Title: Mus musculus Leucine-rich repeat and IQ domain-containing protein 4 (Lrriq4)

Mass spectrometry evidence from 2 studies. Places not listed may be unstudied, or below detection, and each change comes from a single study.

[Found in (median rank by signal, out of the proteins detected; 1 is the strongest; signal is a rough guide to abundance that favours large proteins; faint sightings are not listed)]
round spermatids  no. 3400 of 7000 (1 study)
testis  no. 4600 of 8400 (1 study)

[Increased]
sorted male germ cells from mouse testis | round spermatids vs late diplotene spermatocytes | 55x (n=3)